## Rhodotorula toruloides RHTO_03470 (Zinc-binding oxidoreductase)

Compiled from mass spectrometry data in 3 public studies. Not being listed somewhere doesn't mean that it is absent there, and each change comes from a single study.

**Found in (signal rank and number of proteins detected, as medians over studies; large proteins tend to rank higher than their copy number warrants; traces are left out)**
• cultured cells: rank 1000 of 2800 (3 studies, 420 to 1200)

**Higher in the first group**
• xylose vs glucose as sole carbon source — Rhodotorula toruloides CBS 14 cells grown in batch bioreactor cultures under nitrogen limitation — 1.6× (n=3)

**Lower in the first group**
• 168 h late stationary phase vs 48 h exponential phase — Rhodotorula toruloides cells grown on xylose in batch bioreactors — 1.6× (n=3)